## GTPase-activating protein and VPS9 domain-containing protein 1 (GAPVD1), Bos taurus

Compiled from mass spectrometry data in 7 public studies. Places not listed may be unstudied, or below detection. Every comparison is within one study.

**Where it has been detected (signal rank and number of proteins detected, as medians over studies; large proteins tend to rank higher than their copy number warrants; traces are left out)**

- arcuate nucleus  rank 890 of 4300 (1 study)
- MDBK cells  rank 1400 of 3100 (1 study)
- MDBK cells (Bos taurus with Caprine alphaherpesvirus 1)  rank 1400 of 3100 (1 study)
- kidney  rank 2300 of 5200 (1 study)
- submandibular gland  rank 1900 of 3100 (1 study)
- anterior pituitary  rank 2300 of 3800 (1 study)
- granulosa cells  rank 2400 of 4100 (1 study)
- myoblasts  rank 3300 of 4800 (1 study)